Title: Dolichyl-diphosphooligosaccharide--protein glycosyltransferase subunit 1 (MGAL_10B066712) in Mytilus galloprovincialis [A0A8B6DCU4]

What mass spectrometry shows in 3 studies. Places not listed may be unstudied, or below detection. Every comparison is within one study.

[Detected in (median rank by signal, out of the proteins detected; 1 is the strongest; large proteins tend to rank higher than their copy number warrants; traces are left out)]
oocytes [#170 of 2700 (1 study)]
gill [#310 of 3600 (1 study)]
hemocytes [#360 of 1100 (1 study)]